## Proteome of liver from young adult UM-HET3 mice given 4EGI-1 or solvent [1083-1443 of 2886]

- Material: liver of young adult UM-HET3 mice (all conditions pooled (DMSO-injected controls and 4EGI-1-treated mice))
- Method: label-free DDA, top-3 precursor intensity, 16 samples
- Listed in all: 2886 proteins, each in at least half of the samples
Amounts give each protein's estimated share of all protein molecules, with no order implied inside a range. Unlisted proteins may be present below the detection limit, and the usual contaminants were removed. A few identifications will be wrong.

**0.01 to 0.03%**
APOBEC1 complementation factor (A1cf); ATP-binding cassette sub-family E member 1 (Abce1); Acyl-CoA-binding domain-containing protein 5 (Acbd5); Acetyl-coenzyme A thioesterase (Acot12); Acyl-coenzyme A thioesterase 2, mitochondrial (Acot2); Peroxisomal succinyl-coenzyme A thioesterase (Acot4); Acyl-CoA synthetase short-chain family member 3, mitochondrial (Acss3); Alpha-actinin-1 (Actn1); Alpha-centractin (Actr1a); Acireductone dioxygenase (Adi1); Adenylosuccinate synthetase isozyme 2 (Adss2); Aminoacyl tRNA synthase complex-interacting multifunctional protein 2 (Aimp2); A-kinase anchor protein 1, mitochondrial (Akap1); Akr1c20 protein (Akr1c20); CD166 antigen (Alcam); Acidic leucine-rich nuclear phosphoprotein 32 family member B (Anp32b); Annexin A2 (Anxa2); Annexin A7 (Anxa7); DNA repair nuclease/redox regulator APEX1 (Apex1); Apolipoprotein A-II (Apoa2); MICOS complex subunit Mic27 (Apool); Serine/threonine-protein kinase A-Raf (Araf); ADP-ribosylation factor 4 (Arf4).
ADP-ribosylation factor GTPase-activating protein 2 (Arfgap2); Armadillo repeat-containing protein 1 (Armc1); Actin-related protein 2/3 complex subunit 1B (Arpc1b); Splicing regulator ARVCF (Arvcf); Arsenite methyltransferase (As3mt); ATPase family AAA domain-containing protein 3A (Atad3a); Bifunctional purine biosynthesis protein ATIC (Atic); Phospholipid-transporting ATPase 11C (Atp11c); ATP synthase peripheral stalk subunit F6, mitochondrial (Atp5pf); V-type proton ATPase catalytic subunit A (Atp6v1a); V-type proton ATPase subunit B, brain isoform (Atp6v1b2); Zinc-alpha-2-glycoprotein (Azgp1); BAG family molecular chaperone regulator 3 (Bag3); eIF5-mimic protein 2 (Bzw1); Complement component C8 gamma chain (C8g); Carbonic anhydrase-related protein (Ca8); Caldesmon 1 (Cald1); Cullin-associated NEDD8-dissociated protein 1 (Cand1); F-actin-capping protein subunit alpha-1 (Capza1); PAT complex subunit CCDC47 (Ccdc47); Copper chaperone for superoxide dismutase (Ccs); Platelet glycoprotein 4 (Cd36); ADP-ribosyl cyclase/cyclic ADP-ribose hydrolase 1 (Cd38).
Cytidine deaminase (Cda); Hsp90 co-chaperone Cdc37 (Cdc37); Choline/ethanolaminephosphotransferase 1 (Cept1); Ceramide synthase 2 (Cers2); Coiled-coil-helix-coiled-coil-helix domain containing 10 (Chchd10); ATP-dependent Clp protease proteolytic subunit, mitochondrial (Clpp); Putative lipid scramblase CLPTM1 (Clptm1); Clustered mitochondria protein homolog (Cluh); Collagen alpha-1(XVIII) chain (Col18a1); Collagen alpha-1(VI) chain (Col6a1); Coatomer subunit beta (Copb1); Coatomer subunit beta' (Copb2); Coatomer subunit epsilon (Cope); Coatomer subunit gamma-1 (Copg1); Coatomer subunit zeta-1 (Copz1); Ceruloplasmin (Cp); Copine-3 (Cpne3); Serine/threonine-protein phosphatase CPPED1 (Cpped1); Carboxypeptidase Q (Cpq); Cysteine-rich protein 1 (Crip1); Ketimine reductase mu-crystallin (Crym); Quinone oxidoreductase-like protein 2 (Cryzl2); Casein kinase II subunit alpha (Csnk2a1).
Casein kinase II subunit alpha' (Csnk2a2); Casein kinase II subunit beta (Csnk2b); Catenin alpha-2 (Ctnna2); Lysosomal protective protein (Ctsa); Dipeptidyl peptidase 1 (Ctsc); Src substrate cortactin (Cttn); Protein CutA (Cuta); Steroid 17-alpha-hydroxylase/17,20 lyase (Cyp17a1); Cytochrome P450 1A1 (Cyp1a1); Cytochrome P450 (Cyp2b13); Cytochrome P450 3A (Cyp3a44); Cytochrome P450 4V2 (Cyp4v2); Lanosterol 14-alpha demethylase (Cyp51a1); CXXC motif containing zinc binding protein (Czib); Dolichyl-diphosphooligosaccharide--protein glycosyltransferase subunit DAD1 (Dad1); Death-associated protein 1 (Dap); Drebrin-like protein (Dbnl); DNA damage-binding protein 1 (Ddb1); Aromatic-L-amino-acid decarboxylase (Ddc); DDRGK domain-containing protein 1 (Ddrgk1); ATP-dependent RNA helicase DDX1 (Ddx1); ATP-dependent RNA helicase DDX3X (Ddx3x); Probable ATP-dependent RNA helicase DDX5 (Ddx5).
Delta(24)-sterol reductase (Dhcr24); Dehydrogenase/reductase SDR family member 7 (Dhrs7); Dehydrogenase/reductase 7 like 1 (Dhrs7l); DnaJ homolog subfamily B member 11 (Dnajb11); DnaJ homolog subfamily C member 3 (Dnajc3); Dihydropyrimidinase-related protein 2 (Dpysl2); Dynein light chain 2, cytoplasmic (Dynll2); Dynein light chain roadblock-type 1 (Dynlrb1); 3-beta-hydroxysteroid-Delta(8),Delta(7)-isomerase (Ebp); Ethylmalonyl-CoA decarboxylase (Echdc1); Evolutionarily conserved signaling intermediate in Toll pathway, mitochondrial (Ecsit); EH domain-containing protein 1 (Ehd1); Eukaryotic translation initiation factor 2A (Eif2a); Translation initiation factor eIF2B subunit alpha (Eif2b1); Translation initiation factor eIF2B subunit epsilon (Eif2b5); Eukaryotic translation initiation factor 2 subunit 3, X-linked (Eif2s3x); Eukaryotic translation initiation factor 3 subunit B (Eif3b); Eukaryotic translation initiation factor 3 subunit C (Eif3c); Eukaryotic translation initiation factor 3 subunit H (Eif3h); Eukaryotic translation initiation factor 3 subunit L (Eif3l); Eukaryotic translation initiation factor 4H (Eif4h); Eukaryotic translation initiation factor 5 (Eif5); Echinoderm microtubule-associated protein-like 2 (Eml2).
Endonuclease G, mitochondrial (Endog); Epsin-1 (Epn1); Bifunctional glutamate/proline--tRNA ligase (Eprs1); Eukaryotic peptide chain release factor subunit 1 (Etf1); Junctional adhesion molecule A (F11r); Prothrombin (F2); Acyl-CoA (8-3)-desaturase (Fads1); Acyl-CoA 6-desaturase (Fads2); Constitutive coactivator of PPAR-gamma-like protein 1 (FAM120A); Phenylalanine--tRNA ligase alpha subunit (Farsa); Phenylalanine--tRNA ligase beta subunit (Farsb); Low affinity immunoglobulin gamma Fc region receptor II (Fcgr2); IgG receptor FcRn large subunit p51 (Fcgrt); NADPH:adrenodoxin oxidoreductase, mitochondrial (Fdxr); Fermitin family homolog 2 (Fermt2); Peptidyl-prolyl cis-trans isomerase FKBP4 (Fkbp4); Filamin-B (Flnb); Galactose-1-phosphate uridylyltransferase (Galt); H/ACA ribonucleoprotein complex subunit 1 (Gar1); Gamma-glutamylaminecyclotransferase (Ggact); Gamma-glutamylcyclotransferase (Ggct); Vitamin K-dependent gamma-carboxylase (Ggcx); Gap junction beta-1 protein (Gjb1).
Glutaredoxin-3 (Glrx3); Guanine nucleotide-binding protein G(i) subunit alpha-2 (Gnai2); Guanine nucleotide-binding protein G(I)/G(S)/G(T) subunit beta-1 (Gnb1); Bifunctional UDP-N-acetylglucosamine 2-epimerase/N-acetylmannosamine kinase (Gne); Golgi reassembly-stacking protein 2 (Gorasp2); Glycerol-3-phosphate dehydrogenase 1-like protein (Gpd1l); Phospholipid hydroperoxide glutathione peroxidase GPX4 (Gpx4); GrpE protein homolog 1, mitochondrial (Grpel1); Gasdermin-D (Gsdmd); Eukaryotic peptide chain release factor GTP-binding subunit ERF3A (Gspt1); Glutathione S-transferase Mu 7 (Gstm7); H-2 class I histocompatibility antigen, K-B alpha chain (H2-K1); Very-long-chain (3R)-3-hydroxyacyl-CoA dehydratase 3 (Hacd3); Haloacid dehalogenase-like hydrolase domain-containing protein 2 (Hdhd2); Signal peptide peptidase (Hm13); High mobility group protein B2 (Hmgb2); Non-histone chromosomal protein HMG-14 (Hmgn1); Heterogeneous nuclear ribonucleoprotein A0 (Hnrnpa0); Heterogeneous nuclear ribonucleoprotein A1 (Hnrnpa1); Heterogeneous nuclear ribonucleoprotein H2 (Hnrnph2); Heterogeneous nuclear ribonucleoprotein M (Hnrnpm); 15-hydroxyprostaglandin dehydrogenase [NAD(+)] (Hpgd); Hypoxanthine-guanine phosphoribosyltransferase (Hprt1).
Histidine-rich glycoprotein (Hrg); Estradiol 17-beta-dehydrogenase 2 (Hsd17b2); 17-beta-hydroxysteroid dehydrogenase type 6 (Hsd17b6); 3-keto-steroid reductase/17-beta-hydroxysteroid dehydrogenase 7 (Hsd17b7); Serine protease HTRA2, mitochondrial (Htra2); Hydroxylysine kinase (Hykk); Isocitrate dehydrogenase [NAD] subunit, mitochondrial (Idh3b); Isocitrate dehydrogenase [NAD] subunit gamma 1, mitochondrial (Idh3g); Ig gamma-1 chain C region, membrane-bound form (Ighg1); Interferon-inducible GTPase 1 (Iigp1); Interferon regulatory factor 3 (Irf3); Immunity-related GTPase family M protein 1 (Irgm1); Integrin alpha-1 (Itga1); Integrin beta-1 (Itgb1); Inter-alpha-trypsin inhibitor heavy chain H2 (Itih2); Inter alpha-trypsin inhibitor, heavy chain 4 (Itih4); Lysine--tRNA ligase (Kars1); Alpha-ketoglutarate dehydrogenase component 4 (Kgd4); Far upstream element-binding protein 2 (Khsrp); Lysosome-associated membrane glycoprotein 1 (Lamp1); LIM and SH3 domain protein 1 (Lasp1); Legumain (Lgmn); Lysosomal acid lipase/cholesteryl ester hydrolase (Lipa).
Lon protease homolog 2, peroxisomal (Lonp2); Prolow-density lipoprotein receptor-related protein 1 (Lrp1); Leucine-rich PPR motif-containing protein, mitochondrial (Lrpprc); Leukotriene A-4 hydrolase (Lta4h); Lumican (Lum); Dolichyl-diphosphooligosaccharide--protein glycosyltransferase subunit MAGT1 (Magt1); Alpha-mannosidase 2 (Man2a1); Dual specificity mitogen-activated protein kinase kinase 1 (Map2k1); Dual specificity mitogen-activated protein kinase kinase 2 (Map2k2); Matrin-3 (Matr3); Mannose-binding protein C (Mbl2); Malectin (Mlec); ER membrane protein complex subunit 5 (Mmgt1); Mannosyl-oligosaccharide glucosidase (Mogs); Multiple PDZ domain protein (Mpdz); Methylthioribose-1-phosphate isomerase (Mri1); Large ribosomal subunit protein uL13m (Mrpl13); Small ribosomal subunit protein mS40 (Mrps18b); Methylsterol monooxygenase 1 (Msmo1); Protein LYRIC (Mtdh); 5-formyltetrahydrofolate cyclo-ligase (Mthfsl); Myotrophin (Mtpn); Metaxin-2 (Mtx2).
Murinoglobulin-2 (Mug2); Major vault protein (Mvp); N-acetylglutamate synthase, mitochondrial (Nags); Nucleosome assembly protein 1-like 1 (Nap1l1); Nucleosome assembly protein 1-like 4 (Nap1l4); Asparagine--tRNA ligase, cytoplasmic (Nars1); Arylamine N-acetyltransferase 2 (Nat2); ATP-dependent (S)-NAD(P)H-hydrate dehydratase (Naxd); NADH dehydrogenase [ubiquinone] 1 alpha subcomplex subunit 2 (Ndufa2); NADH dehydrogenase [ubiquinone] 1 alpha subcomplex subunit 5 (Ndufa5); NADH dehydrogenase [ubiquinone] 1 beta subcomplex subunit 10 (Ndufb10); NADH dehydrogenase [ubiquinone] flavoprotein 3, mitochondrial (Ndufv3); Protein NipSnap homolog 2 (Nipsnap2); Nucleoside diphosphate kinase 3 (Nme3); Glycylpeptide N-tetradecanoyltransferase 1 (Nmt1); Non-POU domain-containing octamer-binding protein (Nono); NPC intracellular cholesterol transporter 2 (Npc2); Probable aminopeptidase NPEPL1 (Npepl1); Puromycin-sensitive aminopeptidase (Npepps); NSFL1 cofactor p47 (Nsfl1c); Acyl-coenzyme A diphosphatase NUDT19 (Nudt19); OCIA domain-containing protein 1 (Ociad1); Obg-like ATPase 1 (Ola1).
3-oxoacyl-[acyl-carrier-protein] synthase, mitochondrial (Oxsm); Platelet-activating factor acetylhydrolase IB subunit alpha2 (Pafah1b2); Protein PALS2 (Pals2); Proliferating cell nuclear antigen (Pcna); Programmed cell death protein 6 (Pdcd6); Programmed cell death 6-interacting protein (Pdcd6ip); Pyridoxal kinase (Pdxk); Peroxisomal targeting signal 1 receptor (Pex5); Phosphopentomutase (Pgm2); Glycerol-3-phosphate phosphatase (Pgp); Membrane-associated progesterone receptor component 2 (Pgrmc2); PHD finger-like domain-containing protein 5A (Phf5a); 14 kDa phosphohistidine phosphatase (Phpt1); Polymeric immunoglobulin receptor (Pigr); Perilipin-2 (Plin2); Perilipin-3 (Plin3); Phosphomannomutase 2 (Pmm2); Mitochondrial-processing peptidase subunit alpha (Pmpca); Serum paraoxonase/arylesterase 2 (Pon2); Inorganic pyrophosphatase 2, mitochondrial (Ppa2); Peptidyl-prolyl cis-trans isomerase D (Ppid); Protein phosphatase 1A (Ppm1a); Serine/threonine-protein phosphatase PP1-alpha catalytic subunit (Ppp1ca).
Serine/threonine-protein phosphatase PP1-beta catalytic subunit (Ppp1cb); Serine/threonine-protein phosphatase 5 (Ppp5c); Palmitoyl-protein thioesterase 1 (Ppt1); Prolyl endopeptidase (Prep); Hydroxyproline dehydrogenase (Prodh2); Pre-mRNA-processing factor 19 (Prpf19); Protein PRRC1 (Prrc1); Peroxiredoxin-like 2A (Prxl2a); Proteasome subunit beta type-5 (Psmb5); 26S proteasome non-ATPase regulatory subunit 11 (Psmd11); 26S proteasome non-ATPase regulatory subunit 12 (Psmd12); 26S proteasome non-ATPase regulatory subunit 2 (Psmd2); 26S proteasome non-ATPase regulatory subunit 3 (Psmd3); 26S proteasome non-ATPase regulatory subunit 8 (Psmd8); Proteasome activator complex subunit 1 (Psme1); Uncharacterized protein C1orf50 homolog (Q5EBG8); UPF0598 protein C8orf82 homolog (Q8VE95); Glutamine--tRNA ligase (Qars1); Ras-related protein Rab-10 (Rab10); Ras-related protein Rab-11B (Rab11b); Ras-related protein Rab-18 (Rab18); Ras-related protein Rab-6A (Rab6a); Arginine--tRNA ligase, cytoplasmic (Rars1).
RNA-binding protein 3 (Rbm3); Retinol dehydrogenase 11 (Rdh11); Cis-retinol/3alpha hydroxysterol short-chain dehydrogenase-like protein (Rdh16f2); Protein RER1 (Rer1); Regulator of microtubule dynamics protein 1 (Rmdn1); Aminopeptidase B (Rnpep); RNA-binding protein with serine-rich domain 1 (Rnps1); Ribosomal protein eL22-like 1 (Rpl22l1); Secretory carrier-associated membrane protein 3 (Scamp3); Scavenger receptor class B member 1 (Scarb1); Acyl-CoA desaturase 1 (Scd1); Succinate dehydrogenase [ubiquinone] cytochrome b small subunit, mitochondrial (Sdhd); Protein transport protein Sec23B (Sec23b); SEC23-interacting protein (Sec23ip); Protein transport protein Sec24A (Sec24a); SEC24 homolog C, COPII coat complex component (Sec24c); Protein transport protein Sec31A (Sec31a); Translocation protein SEC63 homolog (Sec63); Selenoprotein F (Selenof); Protein adenylyltransferase SelO, mitochondrial (Selenoo); Leukocyte elastase inhibitor A (Serpinb1a); Serpin B6 (Serpinb6); Plasma protease C1 inhibitor (Serping1).
Splicing factor 1 (Sf1); Sphingosine-1-phosphate lyase 1 (Sgpl1); NAD-dependent protein deacetylase sirtuin-2 (Sirt2); S-phase kinase-associated protein 1 (Skp1); Monocarboxylate transporter 1 (Slc16a1); Solute carrier family 22 member 1 (Slc22a1); Solute carrier family 2, facilitated glucose transporter member 2 (Slc2a2); Band 3 anion transport protein (Slc4a1); Sodium- and chloride-dependent betaine transporter (Slc6a12); SRA stem-loop-interacting RNA-binding protein, mitochondrial (Slirp); U1 small nuclear ribonucleoprotein A (Snrpa); U1 small nuclear ribonucleoprotein C (Snrpc); Small nuclear ribonucleoprotein Sm D2 (Snrpd2); Small nuclear ribonucleoprotein Sm D3 (Snrpd3); NHP2-like protein 1 (Snu13); Sorbin and SH3 domain-containing protein 2 (Sorbs2); Signal peptidase complex subunit 3 (Spcs3); Spectrin alpha chain, non-erythrocytic 1 (Sptan1); Signal recognition particle subunit SRP54 (Srp54); Starch-binding domain-containing protein 1 (Stbd1); Stomatin-like protein 2, mitochondrial (Stoml2); Serine-threonine kinase receptor-associated protein (Strap); Succinyl-CoA:glutarate CoA-transferase (Sugct).
Amine sulfotransferase (Sult3a1); Heterogeneous nuclear ribonucleoprotein Q (Syncrip); Synaptojanin-2-binding protein (Synj2bp); Translational activator of cytochrome c oxidase 1 (Taco1); TAF15 RNA polymerase II, TATA box binding protein (TBP)-associated factor (Taf15); Transcription factor A, mitochondrial (Tfam); Mitochondrial import inner membrane translocase subunit Tim17-B (Timm17b); Talin-1 (Tln1); Delta(14)-sterol reductase TM7SF2 (Tm7sf2); Calcium load-activated calcium channel (Tmco1); Transmembrane emp24 domain-containing protein 4 (Tmed4); Transmembrane emp24 domain-containing protein 5 (Tmed5); Lamina-associated polypeptide 2, isoforms alpha/zeta (Tmpo); Tensin-3 (Tns3); Mitochondrial import receptor subunit TOM70 (Tomm70); Transcription intermediary factor 1-beta (Trim28); Tetratricopeptide repeat protein 36 (Ttc36); Tetratricopeptide repeat protein 38 (Ttc38); Tetratricopeptide repeat protein 39C (Ttc39c); Thioredoxin-like protein 1 (Txnl1); Splicing factor U2AF 35 kDa subunit (U2af1); Ubiquitin-like modifier-activating enzyme 7 (Uba7); Ubiquitin-conjugating enzyme E2 variant 2 (Ube2v2).
Ubiquitin carboxyl-terminal hydrolase isozyme L5 (Uchl5); Cytochrome b-c1 complex subunit 9 (Uqcr10); 2-oxo-4-hydroxy-4-carboxy-5-ureidoimidazoline decarboxylase (Urad); General vesicular transport factor p115 (Uso1); Valine--tRNA ligase (Vars1); Vinculin (Vcl); Vimentin (Vim); Intermembrane lipid transfer protein VPS13C (Vps13c); Vacuolar protein sorting-associated protein 26A (Vps26a); Vacuolar protein sorting-associated protein 29 (Vps29); Vacuolar protein sorting-associated protein 35 (Vps35); Vitronectin (Vtn); von Willebrand factor A domain-containing protein 8 (Vwa8); Tryptophan--tRNA ligase, cytoplasmic (Wars1); 14-3-3 protein beta/alpha (Ywhab); 14-3-3 protein theta (Ywhaq).